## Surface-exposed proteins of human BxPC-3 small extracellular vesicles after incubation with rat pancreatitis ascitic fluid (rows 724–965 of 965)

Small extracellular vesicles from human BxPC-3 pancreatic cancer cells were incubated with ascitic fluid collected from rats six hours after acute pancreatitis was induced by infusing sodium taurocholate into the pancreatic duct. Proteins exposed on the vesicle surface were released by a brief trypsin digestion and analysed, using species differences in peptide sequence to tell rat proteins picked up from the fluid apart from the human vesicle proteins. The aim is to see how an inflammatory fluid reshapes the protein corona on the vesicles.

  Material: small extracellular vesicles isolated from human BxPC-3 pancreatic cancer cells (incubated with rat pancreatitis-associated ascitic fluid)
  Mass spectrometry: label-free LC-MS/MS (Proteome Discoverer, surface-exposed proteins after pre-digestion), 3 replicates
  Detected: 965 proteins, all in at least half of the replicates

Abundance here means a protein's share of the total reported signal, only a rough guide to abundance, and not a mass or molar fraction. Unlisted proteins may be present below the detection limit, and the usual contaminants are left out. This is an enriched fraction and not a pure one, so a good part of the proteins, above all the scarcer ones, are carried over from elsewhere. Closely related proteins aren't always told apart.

Ig gamma-2B chain C region (Igh-1a) from Rattus norvegicus: 81 ppm, seen in 2 of 3; Sorting nexin-18 (SNX18): 81 ppm; Nucleolar RNA helicase 2 (DDX21): 81 ppm, seen in 2 of 3; Growth/differentiation factor 15 (GDF15): 80 ppm, seen in 2 of 3; Y-box-binding protein 1 (YBX1): 80 ppm; Large ribosomal subunit protein uL2 (Rpl8) from Rattus norvegicus: 80 ppm, seen in 2 of 3; Tripartite motif-containing protein 29 (TRIM29): 80 ppm; Cadherin EGF LAG seven-pass G-type receptor 1 (CELSR1): 80 ppm, seen in 2 of 3; High mobility group protein HMG-I/HMG-Y (HMGA1): 80 ppm; Eukaryotic translation initiation factor 4E (EIF4E): 79 ppm, seen in 2 of 3; Glutamate--cysteine ligase catalytic subunit (GCLC): 78 ppm, seen in 2 of 3; Adipocyte plasma membrane-associated protein (APMAP): 78 ppm, seen in 2 of 3.
Heterogeneous nuclear ribonucleoprotein A1 (HNRNPA1): 77 ppm, seen in 2 of 3; F-actin-capping protein subunit alpha-2 (CAPZA2): 77 ppm; Actin-related protein 2/3 complex subunit 1B (ARPC1B): 76 ppm; Transformer-2 protein homolog beta (Tra2b) from Rattus norvegicus: 76 ppm, seen in 2 of 3; Ras-related protein Rab-22A (RAB22A): 76 ppm, seen in 2 of 3; ATP-dependent RNA helicase DDX19B (DDX19B): 76 ppm, seen in 2 of 3; Ras-related protein Rab-5A (Rab5a) from Rattus norvegicus: 75 ppm; Paraspeckle component 1 (PSPC1): 74 ppm, seen in 2 of 3; Cathepsin Z (CTSZ): 74 ppm, seen in 2 of 3; Synaptobrevin homolog YKT6 (YKT6): 74 ppm, seen in 2 of 3; Vasodilator-stimulated phosphoprotein (VASP): 74 ppm, seen in 2 of 3; Disintegrin and metalloproteinase domain-containing protein 9 (ADAM9): 74 ppm.
Large ribosomal subunit protein uL16 (RPL10): 73 ppm, seen in 2 of 3; Calponin-2 (CNN2): 73 ppm, seen in 2 of 3; Sorting nexin-33 (SNX33): 72 ppm, seen in 2 of 3; Murinoglobulin-1 (Mug1) from Rattus norvegicus: 72 ppm; Programmed cell death protein 6 (PDCD6): 72 ppm; Far upstream element-binding protein 2 (KHSRP): 71 ppm, seen in 2 of 3; Proteasome activator complex subunit 1 (PSME1): 71 ppm, seen in 2 of 3; Aldo-keto reductase family 1 member B10 (AKR1B10): 71 ppm, seen in 2 of 3; Alcohol dehydrogenase class-3 (ADH5): 70 ppm, seen in 2 of 3; Malate dehydrogenase, cytoplasmic (MDH1): 70 ppm; Annexin A7 (ANXA7): 70 ppm; Phospholipid scramblase 3 (PLSCR3): 69 ppm, seen in 2 of 3.
Abl interactor 1 (ABI1): 69 ppm; Ras-related protein Rab-18 (Rab18) from Rattus norvegicus: 69 ppm, seen in 2 of 3; Glutathione S-transferase LANCL1 (LANCL1): 69 ppm, seen in 2 of 3; Receptor-type tyrosine-protein phosphatase kappa (PTPRK): 69 ppm; Laminin subunit gamma-1 (LAMC1): 68 ppm, seen in 2 of 3; Ribosome-binding protein 1 (RRBP1): 68 ppm, seen in 2 of 3; Large ribosomal subunit protein eL30 (Rpl30) from Rattus norvegicus: 68 ppm; Heterogeneous nuclear ribonucleoprotein M (HNRNPM): 68 ppm, seen in 2 of 3; Small ribosomal subunit protein uS12 (Rps23) from Rattus norvegicus: 67 ppm, seen in 2 of 3; Tumor necrosis factor receptor superfamily member 10B (TNFRSF10B): 66 ppm, seen in 2 of 3; Eukaryotic translation initiation factor 3 subunit F (EIF3F): 66 ppm, seen in 2 of 3; Small glutamine-rich tetratricopeptide repeat-containing protein alpha (SGTA): 66 ppm.
Heat shock 70 kDa protein 4L (HSPA4L): 66 ppm; Phosphatidylinositol-binding clathrin assembly protein (PICALM): 65 ppm; Large ribosomal subunit protein eL29 (RPL29): 65 ppm, seen in 2 of 3; Dual specificity mitogen-activated protein kinase kinase 1 (Map2k1) from Rattus norvegicus: 65 ppm; Tyrosine-protein phosphatase non-receptor type 1 (PTPN1): 65 ppm, seen in 2 of 3; Small ribosomal subunit protein eS27 (Rps27) from Rattus norvegicus: 64 ppm, seen in 2 of 3; Hepatocyte growth factor receptor (MET): 64 ppm, seen in 2 of 3; Secretory carrier-associated membrane protein 4 (SCAMP4): 63 ppm; Tyrosine-protein kinase CSK (Csk) from Rattus norvegicus: 63 ppm, seen in 2 of 3; Heterochromatin protein 1-binding protein 3 (HP1BP3): 63 ppm, seen in 2 of 3; ATP-dependent RNA helicase DDX3X (DDX3X): 62 ppm, seen in 2 of 3; Stathmin-2 (STMN2): 62 ppm.
Succinate dehydrogenase [ubiquinone] flavoprotein subunit, mitochondrial (SDHA): 61 ppm, seen in 2 of 3; Serine/arginine-rich splicing factor 4 (SRSF4): 61 ppm, seen in 2 of 3; Protein RCC2 (RCC2): 61 ppm, seen in 2 of 3; Signal recognition particle subunit SRP72 (SRP72): 60 ppm, seen in 2 of 3; Glutathione reductase, mitochondrial (GSR): 60 ppm, seen in 2 of 3; Very long-chain specific acyl-CoA dehydrogenase, mitochondrial (ACADVL): 60 ppm, seen in 2 of 3; 1-phosphatidylinositol 4,5-bisphosphate phosphodiesterase beta-3 (PLCB3): 60 ppm, seen in 2 of 3; Acetyl-CoA carboxylase 1 (ACACA): 60 ppm, seen in 2 of 3; MTOR-associated protein MEAK7 (MEAK7): 59 ppm, seen in 2 of 3; Ras-related protein Rab-9A (RAB9A): 59 ppm, seen in 2 of 3; Metastasis-associated protein MTA2 (MTA2): 59 ppm; Rho guanine nucleotide exchange factor 16 (ARHGEF16): 59 ppm.
Tryptophan--tRNA ligase, cytoplasmic (WARS1): 58 ppm, seen in 2 of 3; Guanine nucleotide-binding protein G(I)/G(S)/G(T) subunit beta-1 (Gnb1) from Rattus norvegicus: 58 ppm, seen in 2 of 3; CD2-associated protein (CD2AP): 58 ppm, seen in 2 of 3; Poly [ADP-ribose] polymerase 1 (PARP1): 57 ppm, seen in 2 of 3; V-type proton ATPase subunit d 1 (ATP6V0D1): 57 ppm, seen in 2 of 3; Rab GDP dissociation inhibitor alpha (GDI1): 57 ppm; Proteasome subunit beta type-5 (PSMB5): 57 ppm, seen in 2 of 3; Signal recognition particle subunit SRP68 (SRP68): 56 ppm, seen in 2 of 3; DNA repair nuclease/redox regulator APEX1 (APEX1): 56 ppm, seen in 2 of 3; AP-2 complex subunit alpha-1 (AP2A1): 56 ppm, seen in 2 of 3; Leukocyte elastase inhibitor (SERPINB1): 56 ppm, seen in 2 of 3; Clathrin light chain B (Cltb) from Rattus norvegicus: 56 ppm, seen in 2 of 3.
Serpin H1 (SERPINH1): 56 ppm, seen in 2 of 3; Large ribosomal subunit protein uL6 (Rpl9) from Rattus norvegicus: 55 ppm, seen in 2 of 3; Scaffold protein ILK (ILK): 55 ppm, seen in 2 of 3; Receptor tyrosine-protein kinase erbB-2 (Erbb2) from Rattus norvegicus: 55 ppm, seen in 2 of 3; Guanine nucleotide-binding protein G(i) subunit alpha-1 (GNAI1): 54 ppm, seen in 2 of 3; Gap junction alpha-1 protein (GJA1): 54 ppm, seen in 2 of 3; Protein Wnt-10a (WNT10A): 54 ppm, seen in 2 of 3; Signal transducing adapter molecule 2 (STAM2): 54 ppm, seen in 2 of 3; Cytosol aminopeptidase (LAP3): 53 ppm; Zinc-alpha-2-glycoprotein (AZGP1): 53 ppm, seen in 2 of 3; Developmentally-regulated GTP-binding protein 1 (DRG1): 53 ppm, seen in 2 of 3; Dipeptidyl peptidase 3 (DPP3): 53 ppm, seen in 2 of 3.
Tripeptidyl-peptidase 2 (TPP2): 52 ppm, seen in 2 of 3; Inorganic pyrophosphatase (PPA1): 52 ppm, seen in 2 of 3; DNA replication licensing factor MCM2 (MCM2): 51 ppm, seen in 2 of 3; Interleukin-6 receptor subunit beta (IL6ST): 51 ppm, seen in 2 of 3; Myosin regulatory light chain 12B (MYL12B): 51 ppm, seen in 2 of 3; Ubiquitin-protein ligase E3A (UBE3A): 50 ppm; BAG family molecular chaperone regulator 3 (BAG3): 50 ppm, seen in 2 of 3; Annexin A4 (ANXA4): 50 ppm, seen in 2 of 3; Transient receptor potential cation channel subfamily M member 4 (TRPM4): 50 ppm; Trans-Golgi network integral membrane protein 2 (TGOLN2): 49 ppm, seen in 2 of 3; Mitogen-activated protein kinase 13 (MAPK13): 49 ppm, seen in 2 of 3; Calpain small subunit 1 (CAPNS1): 49 ppm, seen in 2 of 3.
Ribosome maturation protein SBDS (SBDS): 48 ppm, seen in 2 of 3; 26S proteasome regulatory subunit 4 (Psmc1) from Rattus norvegicus: 47 ppm, seen in 2 of 3; Actin-related protein 2/3 complex subunit 2 (ARPC2): 47 ppm, seen in 2 of 3; Kin of IRRE-like protein 1 (KIRREL1): 47 ppm; DnaJ homolog subfamily C member 13 (DNAJC13): 47 ppm, seen in 2 of 3; COP9 signalosome complex subunit 4 (Cops4) from Rattus norvegicus: 47 ppm, seen in 2 of 3; Non-POU domain-containing octamer-binding protein (Nono) from Rattus norvegicus: 47 ppm, seen in 2 of 3; DnaJ homolog subfamily B member 1 (DNAJB1): 46 ppm, seen in 2 of 3; Ras-related protein Rab-25 (RAB25): 46 ppm, seen in 2 of 3; FACT complex subunit SPT16 (SUPT16H): 46 ppm, seen in 2 of 3; Signal recognition particle subunit SRP54 (SRP54): 46 ppm, seen in 2 of 3; HLA class I histocompatibility antigen, C alpha chain (HLA-C): 46 ppm, seen in 2 of 3.
Extended synaptotagmin-1 (ESYT1): 45 ppm, seen in 2 of 3; Sodium-dependent phosphate transporter 2 (SLC20A2): 45 ppm, seen in 2 of 3; Glutathione S-transferase Mu 3 (GSTM3): 45 ppm, seen in 2 of 3; Guanine nucleotide-binding protein subunit alpha-13 (GNA13): 45 ppm, seen in 2 of 3; Glutathione peroxidase 2 (GPX2): 45 ppm, seen in 2 of 3; Aminoacyl tRNA synthase complex-interacting multifunctional protein 2 (AIMP2): 45 ppm, seen in 2 of 3; F-actin-capping protein subunit alpha-1 (CAPZA1): 45 ppm, seen in 2 of 3; Sodium/potassium-transporting ATPase subunit beta-1 (Atp1b1) from Rattus norvegicus: 44 ppm, seen in 2 of 3; Protein Niban 1 (NIBAN1): 43 ppm, seen in 2 of 3; Lactadherin (MFGE8): 43 ppm; Protein S100-P (S100P): 43 ppm, seen in 2 of 3; Toll-interacting protein (TOLLIP): 42 ppm, seen in 2 of 3.
Transmembrane emp24 domain-containing protein 4 (TMED4): 42 ppm, seen in 2 of 3; Mothers against decapentaplegic homolog 3 (Smad3) from Rattus norvegicus: 42 ppm; Structural maintenance of chromosomes protein 4 (SMC4): 42 ppm; SERPINE1 mRNA-binding protein 1 (SERBP1): 42 ppm, seen in 2 of 3; Pachytene checkpoint protein 2 homolog (TRIP13): 42 ppm, seen in 2 of 3; Proteasome subunit alpha type-4 (PSMA4): 41 ppm, seen in 2 of 3; Src substrate cortactin (CTTN): 41 ppm, seen in 2 of 3; Protein transport protein Sec16A (SEC16A): 41 ppm, seen in 2 of 3; ATP-dependent RNA helicase DDX1 (DDX1): 40 ppm, seen in 2 of 3; Coatomer subunit delta (ARCN1): 40 ppm, seen in 2 of 3; Methylosome subunit pICln (CLNS1A): 39 ppm, seen in 2 of 3; Transmembrane 9 superfamily member 3 (TM9SF3): 39 ppm, seen in 2 of 3.
NEDD4-like E3 ubiquitin-protein ligase WWP2 (WWP2): 39 ppm, seen in 2 of 3; Vesicle-fusing ATPase (NSF): 39 ppm, seen in 2 of 3; Sister chromatid cohesion protein PDS5 homolog B (Pds5b) from Rattus norvegicus: 39 ppm, seen in 2 of 3; Septin-11 (SEPTIN11): 39 ppm, seen in 2 of 3; Alpha-1-macroglobulin (A1m) from Rattus norvegicus: 38 ppm, seen in 2 of 3; Transmembrane protein 87A (TMEM87A): 38 ppm, seen in 2 of 3; V-type proton ATPase catalytic subunit A (ATP6V1A): 37 ppm, seen in 2 of 3; Tumor necrosis factor receptor superfamily member 1A (TNFRSF1A): 37 ppm, seen in 2 of 3; Cell cycle progression protein 1 (CCPG1): 37 ppm, seen in 2 of 3; Actin-binding protein WASF2 (WASF2): 37 ppm, seen in 2 of 3; Proteasome subunit beta type-6 (PSMB6): 36 ppm, seen in 2 of 3; H/ACA ribonucleoprotein complex subunit DKC1 (DKC1): 36 ppm, seen in 2 of 3.
UMP-CMP kinase (CMPK1): 35 ppm, seen in 2 of 3; Arginase-1 (ARG1): 35 ppm, seen in 2 of 3; Dipeptidyl peptidase 9 (DPP9): 35 ppm, seen in 2 of 3; Asparagine synthetase [glutamine-hydrolyzing] (ASNS): 34 ppm, seen in 2 of 3; Syntaxin-7 (STX7): 34 ppm, seen in 2 of 3; Ras-related protein Rab-23 (RAB23): 34 ppm, seen in 2 of 3; Eukaryotic translation initiation factor 3 subunit B (EIF3B): 34 ppm, seen in 2 of 3; Ras-related protein Ral-B (RALB): 33 ppm, seen in 2 of 3; Nuclear migration protein nudC (NUDC): 33 ppm, seen in 2 of 3; Beta-enolase (Eno3) from Rattus norvegicus: 33 ppm, seen in 2 of 3; Tubulin alpha-1C chain (TUBA1C): 33 ppm, seen in 2 of 3; Transmembrane 9 superfamily member 1 (TM9SF1): 33 ppm, seen in 2 of 3.
Ubiquitin thioesterase OTUB1 (Otub1) from Rattus norvegicus: 32 ppm, seen in 2 of 3; Ubiquitin-conjugating enzyme E2 variant 3 (UEVLD): 31 ppm, seen in 2 of 3; Spermine synthase (SMS): 31 ppm, seen in 2 of 3; PDZ and LIM domain protein 5 (PDLIM5): 31 ppm, seen in 2 of 3; Cullin-associated NEDD8-dissociated protein 1 (Cand1) from Rattus norvegicus: 31 ppm, seen in 2 of 3; Calpain-2 catalytic subunit (CAPN2): 31 ppm, seen in 2 of 3; Sorting nexin-6 (SNX6): 31 ppm, seen in 2 of 3; Nidogen-2 (NID2): 30 ppm, seen in 2 of 3; Inositol-3-phosphate synthase 1 (ISYNA1): 30 ppm, seen in 2 of 3; Programmed cell death protein 5 (PDCD5): 30 ppm, seen in 2 of 3; Fatty acid CoA ligase Acsl3 (ACSL3): 30 ppm, seen in 2 of 3; 3-mercaptopyruvate sulfurtransferase (MPST): 30 ppm, seen in 2 of 3.
Equilibrative nucleobase transporter 1 (SLC43A3): 29 ppm, seen in 2 of 3; Small nuclear ribonucleoprotein Sm D2 (SNRPD2): 29 ppm, seen in 2 of 3; Signal transducing adapter molecule 1 (STAM): 29 ppm, seen in 2 of 3; Aflatoxin B1 aldehyde reductase member 2 (Akr7a2) from Rattus norvegicus: 29 ppm; Receptor-type tyrosine-protein phosphatase F (PTPRF): 29 ppm, seen in 2 of 3; Electron transfer flavoprotein subunit beta (ETFB): 29 ppm, seen in 2 of 3; Ubiquitin carboxyl-terminal hydrolase 9X (USP9X): 29 ppm, seen in 2 of 3; Cartilage oligomeric matrix protein (COMP): 29 ppm, seen in 2 of 3; Ras-related protein Rap-1b (RAP1B): 27 ppm, seen in 2 of 3; Erbin (ERBIN): 26 ppm, seen in 2 of 3; GTPase HRas (Hras) from Rattus norvegicus: 26 ppm, seen in 2 of 3; Putative RNA-binding protein Luc7-like 2 (LUC7L2): 26 ppm, seen in 2 of 3.
RNA-binding protein FXR1 (FXR1): 26 ppm, seen in 2 of 3; Nicotinate phosphoribosyltransferase (NAPRT): 25 ppm, seen in 2 of 3; Lamin-B1 (LMNB1): 25 ppm, seen in 2 of 3; E3 ubiquitin-protein ligase NEDD4 (NEDD4): 25 ppm, seen in 2 of 3; Proteasome subunit alpha type-3 (Psma3) from Rattus norvegicus: 25 ppm, seen in 2 of 3; GTPase-activating protein and VPS9 domain-containing protein 1 (GAPVD1): 25 ppm, seen in 2 of 3; N-acetyl-D-glucosamine kinase (NAGK): 24 ppm, seen in 2 of 3; Periplakin (PPL): 24 ppm, seen in 2 of 3; Golgi phosphoprotein 3 (GOLPH3): 24 ppm, seen in 2 of 3; RNA cytosine C(5)-methyltransferase NSUN2 (NSUN2): 24 ppm, seen in 2 of 3; Cytoplasmic dynein 1 light intermediate chain 2 (Dync1li2) from Rattus norvegicus: 23 ppm, seen in 2 of 3; 60 kDa heat shock protein, mitochondrial (HSPD1): 23 ppm, seen in 2 of 3.
Ran GTPase-activating protein 1 (RANGAP1): 22 ppm, seen in 2 of 3; Small ribosomal subunit protein eS12 (RPS12): 22 ppm, seen in 2 of 3; Plastin-3 (PLS3): 22 ppm, seen in 2 of 3; Apoptosis inhibitor 5 (API5): 21 ppm, seen in 2 of 3; Nuclear factor NF-kappa-B p105 subunit (Nfkb1) from Rattus norvegicus: 21 ppm, seen in 2 of 3; eIF5-mimic protein 1 (Bzw2) from Rattus norvegicus: 20 ppm, seen in 2 of 3; Ubiquitin-like protein NEDD8 (NEDD8): 20 ppm, seen in 2 of 3; Sperm-associated antigen 1 (SPAG1): 19 ppm, seen in 2 of 3; Protein MEMO1 (Memo1) from Rattus norvegicus: 19 ppm, seen in 2 of 3; Diphosphomevalonate decarboxylase (MVD): 19 ppm, seen in 2 of 3; Calcyclin-binding protein (CACYBP): 19 ppm, seen in 2 of 3; Cold shock domain-containing protein E1 (CSDE1): 19 ppm, seen in 2 of 3.
Adenylate kinase isoenzyme 1 (AK1): 19 ppm, seen in 2 of 3; Cullin-4A (CUL4A): 19 ppm, seen in 2 of 3; ATP-binding cassette sub-family F member 1 (ABCF1): 19 ppm, seen in 2 of 3; Hypoxanthine-guanine phosphoribosyltransferase (HPRT1): 18 ppm, seen in 2 of 3; Interleukin enhancer-binding factor 3 (Ilf3) from Rattus norvegicus: 17 ppm, seen in 2 of 3; Tubulin beta-6 chain (TUBB6): 17 ppm, seen in 2 of 3; Phospholipid phosphatase 3 (PLPP3): 17 ppm, seen in 2 of 3; Protein NDRG3 (NDRG3): 17 ppm, seen in 2 of 3; Regulator of nonsense transcripts 1 (UPF1): 17 ppm, seen in 2 of 3; NEDD8-activating enzyme E1 regulatory subunit (NAE1): 17 ppm, seen in 2 of 3; Serine/threonine-protein kinase TAO3 (TAOK3): 16 ppm, seen in 2 of 3; Isoleucine--tRNA ligase, mitochondrial (IARS2): 16 ppm, seen in 2 of 3.
Thymidylate kinase (DTYMK): 16 ppm, seen in 2 of 3; Protein numb homolog (Numb) from Rattus norvegicus: 15 ppm, seen in 2 of 3; Cysteine--tRNA ligase, cytoplasmic (CARS1): 15 ppm, seen in 2 of 3; Calpain-7 (CAPN7): 14 ppm, seen in 2 of 3; Mitochondrial import receptor subunit TOM34 (TOMM34): 13 ppm, seen in 2 of 3; Aldo-keto reductase family 1 member A1 (AKR1A1): 13 ppm, seen in 2 of 3; DnaJ homolog subfamily B member 2 (DNAJB2): 12 ppm, seen in 2 of 3; Pre-mRNA-processing factor 40 homolog A (PRPF40A): 11 ppm, seen in 2 of 3; Gamma-tubulin complex component 2 (TUBGCP2): 11 ppm, seen in 2 of 3; Adenosine kinase (ADK): 9.4 ppm, seen in 2 of 3; Calcium/calmodulin-dependent protein kinase type II subunit delta (Camk2d) from Rattus norvegicus: 9.4 ppm, seen in 2 of 3; Syntaxin-6 (STX6): 8.5 ppm, seen in 2 of 3.
Ketosamine-3-kinase (FN3KRP): 8.3 ppm, seen in 2 of 3; Ribonucleoside-diphosphate reductase large subunit (RRM1): 6.4 ppm, seen in 2 of 3.